PATELLIN2 co-immunoprecipitation from iron-sufficient Arabidopsis thaliana roots: HA-tagged bait versus wild-type control

PATELLIN2 (PATL2) is a SEC14-GOLD lipid-transfer protein at the plasma membrane of Arabidopsis roots. It binds the cytosolic loop of the iron importer IRT1 and binds the antioxidant α-tocopherol (vitamin E). Plants overexpressing HA-tagged PATL2 from the 35S promoter, and untagged wild-type plants, were grown for 14 days and then moved to iron-sufficient medium (50 µM Fe) for three days. Their roots were then subjected to anti-HA immunoprecipitation, so proteins enriched over the wild-type pull-down are candidate PATL2 partners.

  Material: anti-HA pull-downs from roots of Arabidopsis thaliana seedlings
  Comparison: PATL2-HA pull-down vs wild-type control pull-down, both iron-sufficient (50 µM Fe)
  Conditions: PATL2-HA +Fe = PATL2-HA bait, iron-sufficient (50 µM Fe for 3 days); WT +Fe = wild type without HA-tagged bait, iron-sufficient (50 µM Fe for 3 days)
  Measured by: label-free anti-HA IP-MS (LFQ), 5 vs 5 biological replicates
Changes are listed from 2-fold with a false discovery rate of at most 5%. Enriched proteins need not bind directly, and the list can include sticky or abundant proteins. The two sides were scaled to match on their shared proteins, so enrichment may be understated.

Of 456 proteins compared, 1 was enriched.

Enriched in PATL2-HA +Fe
  PATL2 Patellin-2 [Q56ZI2]	220-fold, 5/5 agree, q=5e-08

PATL2 itself separated clearly from the untagged control, at roughly 200-fold. This shows the bait was captured efficiently. No co-purifying protein passed this strict test under iron sufficiency, which does not exclude weaker or less consistent partners. The bait is overexpressed from a strong constitutive promoter, so its level likely exceeds that of the native protein.